Title: Sus scrofa GRIP1 associated protein 1 (GRIPAP1) [A0A287BFV8]

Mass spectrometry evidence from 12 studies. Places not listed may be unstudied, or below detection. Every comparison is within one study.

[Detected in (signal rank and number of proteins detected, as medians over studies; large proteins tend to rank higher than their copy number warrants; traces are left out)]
- cerebral cortex [#880 of 4600 (1 study)]
- heart left ventricle [#990 of 3500 (1 study)]
- caudate nucleus [#1300 of 5100 (1 study)]
- endometrium [#1500 of 5100 (1 study)]
- distal colon [#1300 of 3200 (1 study)]
- pancreas [#2200 of 6500 (2 studies, 1500 to 3000)]
- pituitary gland [#2700 of 6400 (1 study)]
- longissimus dorsi muscle [#2400 of 5100 (1 study)]
- anterior pituitary cells [#3000 of 6400 (1 study)]
- right ventricle [#2900 of 5000 (1 study)]
- lung [#2800 of 4600 (1 study)]
- left atrium [#3000 of 5200 (1 study)]
- right atrium [#3100 of 5200 (1 study)]
- left ventricle [#3100 of 5000 (1 study)]
- pancreatic ductal organoids [#4600 of 8300 (1 study)]